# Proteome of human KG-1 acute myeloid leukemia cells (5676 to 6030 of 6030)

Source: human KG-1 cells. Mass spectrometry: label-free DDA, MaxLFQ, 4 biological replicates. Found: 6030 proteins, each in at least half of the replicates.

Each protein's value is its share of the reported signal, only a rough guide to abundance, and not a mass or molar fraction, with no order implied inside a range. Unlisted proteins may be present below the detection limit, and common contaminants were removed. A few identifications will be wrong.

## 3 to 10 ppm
gene	accession	protein
AACS	Q86V21	Acetoacetyl-CoA synthetase
ABL1	P00519	Tyrosine-protein kinase ABL1
ADAM15	Q13444	Disintegrin and metalloproteinase domain-containing protein 15
ADGRG5	Q8IZF4	Adhesion G-protein coupled receptor G5
ALG10/ALG10B	Q5BKT4	Dol-P-Glc:Glc(2)Man(9)GlcNAc(2)-PP-Dol alpha-1,2-glucosyltransferase
AMDHD2	Q9Y303	N-acetylglucosamine-6-phosphate deacetylase
AP4E1	Q9UPM8	AP-4 complex subunit epsilon-1
ATP23	Q9Y6H3	Mitochondrial inner membrane protease ATP23 homolog
ATP9B	O43861	Probable phospholipid-transporting ATPase IIB
BCAR1	P56945	Breast cancer anti-estrogen resistance protein 1
BCAS3	Q9H6U6	BCAS3 microtubule associated cell migration factor
BCL2L1	Q07817	Bcl-2-like protein 1
BICRA	Q9NZM4	BRD4-interacting chromatin-remodeling complex-associated protein
BOD1	Q96IK1	Biorientation of chromosomes in cell division protein 1
BRF2	Q9HAW0	Transcription factor IIIB 50 kDa subunit
C2orf69	Q8N8R5	Mitochondrial protein C2orf69
CARD9	Q9H257	Caspase recruitment domain-containing protein 9
CEP76	Q8TAP6	Centrosomal protein of 76 kDa
CIR1	Q86X95	Corepressor interacting with RBPJ 1
CRADD	P78560	Death domain-containing protein CRADD
DCAF5	Q96JK2	DDB1- and CUL4-associated factor 5
DEPTOR	Q8TB45	DEP domain-containing mTOR-interacting protein
DUSP22	Q9NRW4	Dual specificity protein phosphatase 22
EEF1AKMT2	Q5JPI9	EEF1A lysine methyltransferase 2
ENGASE	Q8NFI3	Cytosolic endo-beta-N-acetylglucosaminidase
FAM8A1	Q9UBU6	Protein FAM8A1
FIZ1	Q96SL8	Flt3-interacting zinc finger protein 1
IFIH1	Q9BYX4	Interferon-induced helicase C domain-containing protein 1
INPP5A	Q14642	Inositol polyphosphate-5-phosphatase A
INTS15	Q96N11	Integrator complex subunit 15
KANSL2	Q9H9L4	KAT8 regulatory NSL complex subunit 2
KAT5	Q92993	Histone acetyltransferase KAT5
KCNN4	O15554	Intermediate conductance calcium-activated potassium channel protein 4
LRRC8A	Q8IWT6	Volume-regulated anion channel subunit LRRC8A
MANEA	Q5SRI9	Glycoprotein endo-alpha-1,2-mannosidase
MAPK9	P45984	Mitogen-activated protein kinase 9
METTL9	Q9H1A3	Protein-L-histidine N-pros-methyltransferase
MPV17	P39210	Mitochondrial inner membrane protein Mpv17
MRM2	Q9UI43	rRNA methyltransferase 2, mitochondrial
MRPS21	P82921	Small ribosomal subunit protein bS21m
MTMR2	Q13614	Phosphatidylinositol-3,5-bisphosphate 3-phosphatase MTMR2
MYSM1	Q5VVJ2	Deubiquitinase MYSM1
NDFIP1	Q9BT67	NEDD4 family-interacting protein 1
NEDD4	P46934	E3 ubiquitin-protein ligase NEDD4
NOL4L	Q96MY1	Nucleolar protein 4-like
NTAQ1	Q96HA8	Protein N-terminal glutamine amidohydrolase
OCC1	Q8TAD7	Overexpressed in colon carcinoma 1 protein
OSBPL2	Q9H1P3	Oxysterol-binding protein-related protein 2
PBK	Q96KB5	Lymphokine-activated killer T-cell-originated protein kinase
PCMTD1	Q96MG8	Protein-L-isoaspartate O-methyltransferase domain-containing protein 1
PDE4DIP	Q5VU43	Myomegalin
PEX1	O43933	Peroxisomal ATPase PEX1
PEX26	Q7Z412	Peroxisome assembly protein 26
PGS1	Q32NB8	CDP-diacylglycerol--glycerol-3-phosphate 3-phosphatidyltransferase, mitochondrial
PHC1	P78364	Polyhomeotic-like protein 1
PHF23	Q9BUL5	PHD finger protein 23
PLXND1	Q9Y4D7	Plexin-D1
PPP1R13L	Q8WUF5	RelA-associated inhibitor
PXDN	Q92626	Peroxidasin homolog
RAB43	Q86YS6	Ras-related protein Rab-43
RC3H1	Q5TC82	Roquin-1
RNF7	Q9UBF6	RING-box protein 2
SIN3B	O75182	Paired amphipathic helix protein Sin3b
SINHCAF	Q9NP50	SIN3-HDAC complex-associated factor
SLC27A1	Q6PCB7	Long-chain fatty acid transport protein 1
SLC35E1	Q96K37	Solute carrier family 35 member E1
SLC9A6	Q92581	Sodium/hydrogen exchanger 6
SMG5	Q9UPR3	Nonsense-mediated mRNA decay factor SMG5
SPATS2	Q86XZ4	Spermatogenesis-associated serine-rich protein 2
SPPL2B	Q8TCT7	Signal peptide peptidase-like 2B
SPRYD7	Q5W111	SPRY domain-containing protein 7
TASOR2	Q5VWN6	Protein TASOR 2
TBP/TBPL2	P20226	TATA-box-binding protein
TENT2	Q6PIY7	Poly(A) RNA polymerase GLD2
TFPT	P0C1Z6	TCF3 fusion partner
TMEM120A	Q9BXJ8	Transmembrane protein 120A
TNFSF14	O43557	Tumor necrosis factor ligand superfamily member 14
UBN1	Q9NPG3	Ubinuclein-1
USF2	Q15853	Upstream stimulatory factor 2
YIF1B	Q5BJH7	Protein YIF1B
ZBTB33	Q86T24	Transcriptional regulator Kaiso
ZBTB40	Q9NUA8	Zinc finger and BTB domain-containing protein 40
ZBTB44	Q8NCP5	Zinc finger and BTB domain-containing protein 44
ZBTB7B	O15156	Zinc finger and BTB domain-containing protein 7B
ZNF121	P58317	Zinc finger protein 121
ZNF8	P17098	Zinc finger protein 8
ZNRF2	Q8NHG8	E3 ubiquitin-protein ligase ZNRF2
ZYG11B	Q9C0D3	Protein zyg-11 homolog B

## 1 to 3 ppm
gene	protein id	name
ACADS	P16219	Short-chain specific acyl-CoA dehydrogenase, mitochondrial
ACD	Q96AP0	Adrenocortical dysplasia protein homolog
ACYP2	P14621	Acylphosphatase-2
ADARB1	P78563	Double-stranded RNA-specific editase 1
ADCY7	P51828	Adenylate cyclase type 7
AGO1	Q9UL18	Protein argonaute-1
ALG13	Q9NP73	UDP-N-acetylglucosamine transferase subunit ALG13
ALKBH6	Q3KRA9	Probable RNA/DNA demethylase ALKBH6
AMD1	P17707	S-adenosylmethionine decarboxylase proenzyme
ANAPC16	Q96DE5	Anaphase-promoting complex subunit 16
ANKRD16	Q6P6B7	Ankyrin repeat domain-containing protein 16
ANKRD39	Q53RE8	Ankyrin repeat domain-containing protein 39
ANKRD54	Q6NXT1	Ankyrin repeat domain-containing protein 54
AP4B1	Q9Y6B7	AP-4 complex subunit beta-1
AP4M1	O00189	AP-4 complex subunit mu-1
AP5B1	Q2VPB7	AP-5 complex subunit beta-1
ARB2A	Q8WUF8	Cotranscriptional regulator ARB2A
ARHGEF10	O15013	Rho guanine nucleotide exchange factor 10
ASB6	Q9NWX5	Ankyrin repeat and SOCS box protein 6
ATF6	P18850	Cyclic AMP-dependent transcription factor ATF-6 alpha
ATG101	Q9BSB4	Autophagy-related protein 101
ATG12	O94817	Ubiquitin-like protein ATG12
B4GALT3	O60512	Beta-1,4-galactosyltransferase 3
BAD	Q92934	Bcl2-associated agonist of cell death
BAP1	Q92560	Ubiquitin carboxyl-terminal hydrolase BAP1
BCL3	P20749	B-cell lymphoma 3 protein
BLTP2	Q14667	Bridge-like lipid transfer protein family member 2
BRAF	P15056	Serine/threonine-protein kinase B-raf
C12orf57	Q99622	Protein C10
C14orf119	Q9NWQ9	Uncharacterized protein C14orf119
C1orf162	Q8NEQ5	Transmembrane protein C1orf162
CASKIN2	Q8WXE0	Caskin-2
CD69	Q07108	Early activation antigen CD69
CD70	P32970	CD70 antigen
CD96	P40200	T-cell surface protein tactile
CDK17	Q00537	Cyclin-dependent kinase 17
CENPP	Q6IPU0	Centromere protein P
CHCHD1	Q96BP2	Small ribosomal subunit protein mS37
CHSY1	Q86X52	Chondroitin sulfate synthase 1
CLCN3	P51790	H(+)/Cl(-) exchange transporter 3
CLK2	P49760	Dual specificity protein kinase CLK2
CLSPN	Q9HAW4	Claspin
CNN3	Q15417	Calponin-3
CNOT6	Q9ULM6	CCR4-NOT transcription complex subunit 6
COA1	Q9GZY4	Cytochrome c oxidase assembly factor 1 homolog
COPRS	Q9NQ92	Coordinator of PRMT5 and differentiation stimulator
COQ8B	Q96D53	Atypical kinase COQ8B, mitochondrial
CORO1B	Q9BR76	Coronin-1B
CSNK1E	P49674	Casein kinase I isoform epsilon
CTDSP1	Q9GZU7	Carboxy-terminal domain RNA polymerase II polypeptide A small phosphatase 1
CXCR4	P61073	C-X-C chemokine receptor type 4
DDX60L	Q5H9U9	Probable ATP-dependent RNA helicase DDX60-like
DHRS13	Q6UX07	Dehydrogenase/reductase SDR family member 13
DHRS9	Q9BPW9	Dehydrogenase/reductase SDR family member 9
DHRSX	Q8N5I4	Polyprenol dehydrogenase
DMD	P11532	Dystrophin
DMXL2	Q8TDJ6	DmX-like protein 2
DNA2	P51530	DNA replication ATP-dependent helicase/nuclease DNA2
DNAJC15	Q9Y5T4	DnaJ homolog subfamily C member 15
DNAJC6	O75061	Auxilin
DTWD1	Q8N5C7	tRNA-uridine aminocarboxypropyltransferase 1
DTWD2	Q8NBA8	tRNA-uridine aminocarboxypropyltransferase 2
EAPP	Q56P03	E2F-associated phosphoprotein
ECM1	Q16610	Extracellular matrix protein 1
ETFRF1	Q6IPR1	Electron transfer flavoprotein regulatory factor 1
EXOC3L2	Q2M3D2	Exocyst complex component 3-like protein 2
FAIM	Q9NVQ4	Fas apoptotic inhibitory molecule 1
FAM111A	Q96PZ2	Serine protease FAM111A
FAM117B	Q6P1L5	Protein FAM117B
FAM120B	Q96EK7	Constitutive coactivator of peroxisome proliferator-activated receptor gamma
FASTKD3	Q14CZ7	FAST kinase domain-containing protein 3, mitochondrial
FBRSL1	Q9HCM7	Fibrosin-1-like protein
FBXO11	Q86XK2	F-box only protein 11
FBXO28	Q9NVF7	F-box only protein 28
FHIT	P49789	Bis(5'-adenosyl)-triphosphatase
FIRRM	Q9NSG2	FIGNL1-interacting regulator of recombination and mitosis
FRA10AC1	Q70Z53	Protein FRA10AC1
GATAD1	Q8WUU5	GATA zinc finger domain-containing protein 1
GIMAP2	Q9UG22	GTPase IMAP family member 2
GLI2	P10070	Zinc finger protein GLI2
GLT8D1	Q68CQ7	Glycosyltransferase 8 domain-containing protein 1
GPCPD1	Q9NPB8	Glycerophosphocholine phosphodiesterase GPCPD1
GPR89B/GPR89A	P0CG08	Golgi pH regulator B
GSTA2/GSTA1/GSTA3/…	P09210	Glutathione S-transferase A2
GSTM1	P09488	Glutathione S-transferase Mu 1
HCK	P08631	Tyrosine-protein kinase HCK
HEPH	Q9BQS7	Hephaestin
HLCS	P50747	Biotin--protein ligase
HMGXB4	Q9UGU5	HMG domain-containing protein 4
HS6ST1	O60243	Heparan-sulfate 6-O-sulfotransferase 1
HSPG2	P98160	Basement membrane-specific heparan sulfate proteoglycan core protein
ICE2	Q659A1	Little elongation complex subunit 2
IGSF1	Q8N6C5	Immunoglobulin superfamily member 1
IL1B	P01584	Interleukin-1 beta
INPP4B	O15327	Inositol polyphosphate 4-phosphatase type II
INPP5K	Q9BT40	Inositol polyphosphate 5-phosphatase K
KBTBD4	Q9NVX7	Kelch repeat and BTB domain-containing protein 4
KBTBD8	Q8NFY9	Kelch repeat and BTB domain-containing protein 8
KCTD12	Q96CX2	BTB/POZ domain-containing protein KCTD12
KCTD18	Q6PI47	BTB/POZ domain-containing protein KCTD18
KIAA0319L	Q8IZA0	Dyslexia-associated protein KIAA0319-like protein
KRT8	P05787	Keratin, type II cytoskeletal 8
L3HYPDH	Q96EM0	Trans-3-hydroxy-L-proline dehydratase
LAMTOR4	Q0VGL1	Ragulator complex protein LAMTOR4
LIN54	Q6MZP7	Protein lin-54 homolog
LIN9	Q5TKA1	Protein lin-9 homolog
LONP2	Q86WA8	Lon protease homolog 2, peroxisomal
MAP1A	P78559	Microtubule-associated protein 1A
MBLAC2	Q68D91	Acyl-coenzyme A thioesterase MBLAC2
MEAK7	Q6P9B6	MTOR-associated protein MEAK7
MED21	Q13503	Mediator of RNA polymerase II transcription subunit 21
MELTF	P08582	Melanotransferrin
METTL17	Q9H7H0	Ribosome assembly protein METTL17, mitochondrial
MGAT5	Q09328	Alpha-1,6-mannosylglycoprotein 6-beta-N-acetylglucosaminyltransferase A
MLLT3	P42568	Protein AF-9
MMAA	Q8IVH4	Methylmalonic aciduria type A protein, mitochondrial
MMACHC	Q9Y4U1	Cyanocobalamin reductase / alkylcobalamin dealkylase
MPRIP	Q6WCQ1	Myosin phosphatase Rho-interacting protein
MPV17L2	Q567V2	Mpv17-like protein 2
MRPL52	Q86TS9	Large ribosomal subunit protein mL52
MSL3	Q8N5Y2	MSL complex subunit 3
MTERF4	Q7Z6M4	Transcription termination factor 4, mitochondrial
MTFMT	Q96DP5	Methionyl-tRNA formyltransferase, mitochondrial
MTHFR	P42898	Methylenetetrahydrofolate reductase (NADPH)
MYL6B	P14649	Myosin light chain 6B
NEU3	Q9UQ49	Sialidase-3
NFAT5	O94916	Nuclear factor of activated T-cells 5
NFATC1	O95644	Nuclear factor of activated T-cells, cytoplasmic 1
NFIX	Q14938	Nuclear factor 1 X-type
NGRN	Q9NPE2	Neugrin
NPRL3	Q12980	GATOR1 complex protein NPRL3
NR3C1	P04150	Glucocorticoid receptor
OBSL1	O75147	Obscurin-like protein 1
ORMDL2	Q53FV1	ORM1-like protein 2
ORMDL3	Q8N138	ORM1-like protein 3
OSGEPL1	Q9H4B0	tRNA N6-adenosine threonylcarbamoyltransferase, mitochondrial
PAN2	Q504Q3	PAN2-PAN3 deadenylation complex catalytic subunit PAN2
PARP12	Q9H0J9	Protein mono-ADP-ribosyltransferase PARP12
PARP16	Q8N5Y8	Protein mono-ADP-ribosyltransferase PARP16
PDK2	Q15119	[Pyruvate dehydrogenase (acetyl-transferring)] kinase isozyme 2, mitochondrial
PDP1	Q9P0J1	[Pyruvate dehydrogenase [acetyl-transferring]]-phosphatase 1, mitochondrial
PDZD8	Q8NEN9	PDZ domain-containing protein 8
PEDS1	A5PLL7	Plasmanylethanolamine desaturase 1
PHACTR3	Q96KR7	Phosphatase and actin regulator 3
PHF21A	Q96BD5	PHD finger protein 21A
PIGO	Q8TEQ8	GPI ethanolamine phosphate transferase 3, catalytic subunit
PIM1	P11309	Serine/threonine-protein kinase pim-1
PKNOX1	P55347	Homeobox protein PKNOX1
PLEKHO1	Q53GL0	Pleckstrin homology domain-containing family O member 1
PMM1	Q92871	Phosphomannomutase 1
POLM	Q9NP87	DNA-directed DNA/RNA polymerase mu
POT1	Q9NUX5	Protection of telomeres protein 1
PPDPF	Q9H3Y8	Pancreatic progenitor cell differentiation and proliferation factor
PRDM10	Q9NQV6	PR domain zinc finger protein 10
PRF1	P14222	Perforin-1
PRMT9	Q6P2P2	Protein arginine N-methyltransferase 9
PRR3	P79522	Proline-rich protein 3
RAB22A	Q9UL26	Ras-related protein Rab-22A
RABL2B/RABL2A	Q9UNT1	Rab-like protein 2B
RAD51C	O43502	DNA repair protein RAD51 homolog 3
RARA	P10276	Retinoic acid receptor alpha
RASA1	P20936	Ras GTPase-activating protein 1
RBM38/RBM24	Q9H0Z9	RNA-binding protein 38
RBM4B	Q9BQ04	RNA-binding protein 4B
RFXAP	O00287	Regulatory factor X-associated protein
RGN	Q15493	Regucalcin
RGS18	Q9NS28	Regulator of G-protein signaling 18
RLF	Q13129	Zinc finger protein Rlf
RNPC3	Q96LT9	RNA-binding region-containing protein 3
SCYL3	Q8IZE3	Protein-associating with the carboxyl-terminal domain of ezrin
SDC2	P34741	Syndecan-2
SELENOK	Q9Y6D0	Selenoprotein K
SELENOT	P62341	Thioredoxin reductase-like selenoprotein T
SERGEF	Q9UGK8	Secretion-regulating guanine nucleotide exchange factor
SH2D3C	Q8N5H7	SH2 domain-containing protein 3C
SH3BP5L	Q7L8J4	SH3 domain-binding protein 5-like
SHARPIN	Q9H0F6	Sharpin
SHPK	Q9UHJ6	Sedoheptulokinase
SHTN1	A0MZ66	Shootin-1
SIGIRR	Q6IA17	Single Ig IL-1-related receptor
SLC11A2	P49281	Natural resistance-associated macrophage protein 2
SLC2A5	P22732	Solute carrier family 2, facilitated glucose transporter member 5
SLC37A4	O43826	Glucose-6-phosphate exchanger SLC37A4
SLC39A6	Q13433	Zinc transporter ZIP6
SLC67A1	Q96BI1	Solute carrier family 67 member A1
SLCO4A1	Q96BD0	Solute carrier organic anion transporter family member 4A1
SMDT1	Q9H4I9	Essential MCU regulator, mitochondrial
SMIM15	Q7Z3B0	Small integral membrane protein 15
SMIM20	Q8N5G0	Small integral membrane protein 20
SNX15	Q9NRS6	Sorting nexin-15
SORL1	Q92673	Sortilin-related receptor
SPTB	P11277	Spectrin beta chain, erythrocytic
SRR	Q9GZT4	Serine racemase
ST6GALNAC4	Q9H4F1	Alpha-N-acetyl-neuraminyl-2,3-beta-galactosyl-1,3-N-acetyl-galactosaminide alpha-2,6-sialyltransferase
STARD3NL	O95772	STARD3 N-terminal-like protein
STRADA	Q7RTN6	STE20-related kinase adapter protein alpha
STX10	O60499	Syntaxin-10
TARBP2	Q15633	RISC-loading complex subunit TARBP2
TBC1D22B	Q9NU19	TBC1 domain family member 22B
TBCEL	Q5QJ74	Tubulin-specific chaperone cofactor E-like protein
TDRD7	Q8NHU6	Tudor domain-containing protein 7
TENT4B	Q8NDF8	Terminal nucleotidyltransferase 4B
TERF1	P54274	Telomeric repeat-binding factor 1
TMBIM1	Q969X1	Protein lifeguard 3
TMEM128	Q5BJH2	Transmembrane protein 128
TMEM69	Q5SWH9	Transmembrane protein 69
TNFAIP3	P21580	Tumor necrosis factor alpha-induced protein 3
TNFSF10	P50591	Tumor necrosis factor ligand superfamily member 10
TPRN	Q4KMQ1	Taperin
TRAPPC10	P48553	Trafficking protein particle complex subunit 10
TRIM14	Q14142	Tripartite motif-containing protein 14
TRPT1	Q86TN4	tRNA 2'-phosphotransferase 1
TRPV2	Q9Y5S1	Transient receptor potential cation channel subfamily V member 2
TSPAN3	O60637	Tetraspanin-3
TSR2	Q969E8	Pre-rRNA-processing protein TSR2 homolog
TTC9	Q92623	Tetratricopeptide repeat protein 9A
TTF1	Q15361	Transcription termination factor 1
TUBGCP5	Q96RT8	Gamma-tubulin complex component 5
TWNK	Q96RR1	Twinkle mtDNA helicase
TXNIP	Q9H3M7	Thioredoxin-interacting protein
TYROBP	O43914	TYRO protein tyrosine kinase-binding protein
UBAP1	Q9NZ09	Ubiquitin-associated protein 1
UBE2C	O00762	Ubiquitin-conjugating enzyme E2 C
UGCG	Q16739	Ceramide glucosyltransferase
UGDH	O60701	UDP-glucose 6-dehydrogenase
UPRT	Q96BW1	Uracil phosphoribosyltransferase homolog
WDR59	Q6PJI9	GATOR2 complex protein WDR59
WDR7	Q9Y4E6	WD repeat-containing protein 7
WDR81	Q562E7	WD repeat-containing protein 81
WRAP53	Q9BUR4	Telomerase Cajal body protein 1
ZBED1	O96006	E3 SUMO-protein ligase ZBED1
ZBTB17	Q13105	Zinc finger and BTB domain-containing protein 17
ZBTB2	Q8N680	Zinc finger and BTB domain-containing protein 2
ZC3H12D	A2A288	Probable ribonuclease ZC3H12D
ZCCHC7	Q8N3Z6	Zinc finger CCHC domain-containing protein 7
ZDHHC13	Q8IUH4	Palmitoyltransferase ZDHHC13
ZDHHC3	Q9NYG2	Palmitoyltransferase ZDHHC3
ZFAND5	O76080	AN1-type zinc finger protein 5
ZNF362	Q5T0B9	Zinc finger protein 362
ZNF385A	Q96PM9	Zinc finger protein 385A
ZNF430	Q9H8G1	Zinc finger protein 430
ZNF511	Q8NB15	Zinc finger protein 511
ZNF654	Q8IZM8	Zinc finger protein 654
ZNF691	Q5VV52	Zinc finger protein 691
ZNF696	Q9H7X3	Zinc finger protein 696
ZNF93	P35789	Zinc finger protein 93

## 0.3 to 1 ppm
gene name	accession	name
CFAP36	Q96G28	Cilia- and flagella-associated protein 36
CPNE2	Q96FN4	Copine-2
EXOG	Q9Y2C4	Nuclease EXOG, mitochondrial
GLMP	Q8WWB7	Glycosylated lysosomal membrane protein
HEMK2	Q9Y5N5	Methyltransferase HEMK2
JRK	O75564	Jerky protein homolog
JUP	P14923	Junction plakoglobin
LIAS	O43766	Lipoyl synthase, mitochondrial
LRR1	Q96L50	Leucine-rich repeat protein 1
MFNG	O00587	Beta-1,3-N-acetylglucosaminyltransferase manic fringe
PHC3	Q8NDX5	Polyhomeotic-like protein 3
PITPNM1	O00562	Membrane-associated phosphatidylinositol transfer protein 1
POLK	Q9UBT6	DNA polymerase kappa
RFXANK	O14593	DNA-binding protein RFXANK
RNF149	Q8NC42	E3 ubiquitin-protein ligase RNF149
SMAD5	Q99717	Mothers against decapentaplegic homolog 5
SNX4	O95219	Sorting nexin-4
VCPKMT	Q9H867	Protein N-lysine methyltransferase METTL21D
ZBTB21	Q9ULJ3	Zinc finger and BTB domain-containing protein 21
ZCCHC2	Q9C0B9	Zinc finger CCHC domain-containing protein 2
ZNF280D	Q6N043	Zinc finger protein 280D